**Saccharomyces cerevisiae GPN-loop GTPase 3 (GPN3) [Q06543]**

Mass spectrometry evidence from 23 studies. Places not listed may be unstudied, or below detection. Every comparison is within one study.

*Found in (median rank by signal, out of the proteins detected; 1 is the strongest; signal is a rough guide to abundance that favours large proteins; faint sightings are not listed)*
- cultured cells [rank 2200 of 4100 (20 studies, middle half 1700 to 2600)]

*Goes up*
- 2 h recovery vs YPE growth, wild type [Saccharomyces cerevisiae cells]: 1.5-fold (n=3)
- desiccated and rehydrated soluble fraction vs total lysate [clarified lysate of Saccharomyces cerevisiae BY4742 cells from log-phase culture]: 1.6-fold (n=3)

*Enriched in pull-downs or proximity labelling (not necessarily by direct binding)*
- wild-type uS5-FTP pull-down vs FTP alone [FTP affinity purifications from Saccharomyces cerevisiae cells]: quantified only in uS5 wild type (n=4)
- His-Hsc82 pull-down vs untagged strain pull-down [cobalt-affinity pull-downs from UV-irradiated Saccharomyces cerevisiae W303 cells]: 2.1-fold (n=3)
- Mcm4-GFP pull-down vs untagged control, both untreated [GFP-trap pull-downs from Saccharomyces cerevisiae W303 cells]: 4.6-fold (n=4)